**Macaca fascicularis AK2 (Adenylate kinase 2, mitochondrial) [A0A7N9CVL8]**

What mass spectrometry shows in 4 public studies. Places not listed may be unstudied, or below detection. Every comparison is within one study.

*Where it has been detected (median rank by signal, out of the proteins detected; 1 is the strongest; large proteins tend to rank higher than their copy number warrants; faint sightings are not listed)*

  liver; rank 290 of 4300 (1 study)
  sperm; rank 610 of 1500 (1 study)
  spinal cord; rank 1600 of 5200 (1 study)
  cerebral cortex; rank 2100 of 5300 (1 study)

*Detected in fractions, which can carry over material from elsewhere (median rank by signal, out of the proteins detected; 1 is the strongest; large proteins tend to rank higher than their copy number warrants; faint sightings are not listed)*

  cerebral cortex, synaptosomes; rank 800 of 7900 (1 study)